# Cryptococcus neoformans CNAG_04879 Glycogen debranching enzyme

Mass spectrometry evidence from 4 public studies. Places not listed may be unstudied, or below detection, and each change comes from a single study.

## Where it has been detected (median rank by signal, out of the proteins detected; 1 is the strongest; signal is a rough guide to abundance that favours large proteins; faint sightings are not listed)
- cultured cells  rank 620 of 2700 (3 studies, 550 to 650)

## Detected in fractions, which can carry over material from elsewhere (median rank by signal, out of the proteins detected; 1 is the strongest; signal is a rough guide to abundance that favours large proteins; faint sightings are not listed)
- cultured cells, cytoplasm  rank 40 of 820 (1 study)

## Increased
- Cryptococcus neoformans KN99 cells | DMEM at 37°C and 5% CO2 vs YPD at 30°C, wild type | 1.8× (n=4)